SNF7, Vacuolar-sorting protein SNF7, Saccharomyces cerevisiae

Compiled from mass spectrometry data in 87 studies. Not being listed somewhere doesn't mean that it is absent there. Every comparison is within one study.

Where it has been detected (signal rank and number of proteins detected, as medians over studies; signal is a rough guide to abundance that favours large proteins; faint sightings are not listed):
  colonies [no. 740 of 2500 (1 study)]
  meiotic cells [no. 780 of 2600 (1 study)]
  cultured cells [no. 1000 of 3100 (78 studies, middle half 820 to 1400)]

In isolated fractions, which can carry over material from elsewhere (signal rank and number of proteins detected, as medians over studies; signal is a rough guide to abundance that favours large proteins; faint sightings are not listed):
  cultured cells, vacuoles [no. 310 of 2100 (1 study)]
  cultured cells, mitochondria [no. 720 of 4100 (1 study)]
  cultured cells, chromatin [no. 970 of 4000 (1 study)]

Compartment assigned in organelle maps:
  endosome [yeast cells]

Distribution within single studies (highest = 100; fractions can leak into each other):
  fractions of cultured cells: 6,000 g pellet 100, 12,000 g pellet 73, 3,000 g pellet 72, 1,000 g pellet 68, down to 78,000 g pellet 17

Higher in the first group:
  nitrogen limitation (C/N 50) vs carbon limitation, in Saccharomyces cerevisiae chemostat cultures at dilution rate 0.2 per hour: 2.3x (n=2)
  nitrogen limitation (C/N 115) vs carbon limitation, in Saccharomyces cerevisiae chemostat cultures at dilution rate 0.2 per hour: 3x (n=2)
  ethanol vs glucose as carbon source, wild type, in Saccharomyces cerevisiae cells: 1.5x (n=4)
  prior heat shock vs no heat shock, 1 h glucose starvation, in haploid Saccharomyces cerevisiae cells grown in SCD medium: 1.8x (n=4)
  37 °C vs 23 °C in wild type, in mitochondria isolated from Saccharomyces cerevisiae YPH499 cells: 1.6x (n=4)

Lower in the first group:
  Zeocin vs untreated, in wild-type cells, in chromatin fraction of alpha-factor G1-arrested Saccharomyces cerevisiae cells: 1.5x (n=3)

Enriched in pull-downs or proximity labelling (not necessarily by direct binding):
  Phb2-FLAG pull-down vs untagged wild-type control, LDS elution, in anti-FLAG pull-downs from lysed mitochondria of Saccharomyces cerevisiae: 4.2x (n=3)

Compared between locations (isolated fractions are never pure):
  Rtn1-isolated ER membranes vs whole cell lysate, in Saccharomyces cerevisiae cells expressing Rtn1 bait grown in SCD complete medium: 1.8x higher (n=3)

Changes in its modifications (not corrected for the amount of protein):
  S119 phosphorylation (P39929): nitrogen starvation vs exponential growth, wild type, in Saccharomyces cerevisiae wild-type cells grown in synthetic dextrose complete medium: 1.6x higher (n=6)
  S204 phosphorylation (P39929): nitrogen starvation vs exponential growth, wild type, in Saccharomyces cerevisiae wild-type cells grown in synthetic dextrose complete medium: 3.2x higher (n=6)
  S213 phosphorylation (P39929): 8 days of starvation vs exponential growth, both untreated, in Saccharomyces cerevisiae cells grown in SD medium: 3.4x higher (n=3)
  S213 phosphorylation (P39929): heat shock vs exponential growth, both untreated, in Saccharomyces cerevisiae cells grown in SD medium: 3.3x higher (n=3)
  S213 phosphorylation (P39929): starvation vs exponential growth, in Saccharomyces cerevisiae BY4741 cells: 2.2x higher (n=2)
  S78 phosphorylation (P39929): nitrogen starvation vs exponential growth, wild type, in Saccharomyces cerevisiae wild-type cells grown in synthetic dextrose complete medium: 1.5x higher (n=6)
  T72 phosphorylation (P39929): nitrogen starvation vs exponential growth, wild type, in Saccharomyces cerevisiae wild-type cells grown in synthetic dextrose complete medium: 1.9x lower (n=6)
  T72 phosphorylation (P39929): starvation vs exponential growth, in Saccharomyces cerevisiae BY4741 cells: 3.3x lower (n=2)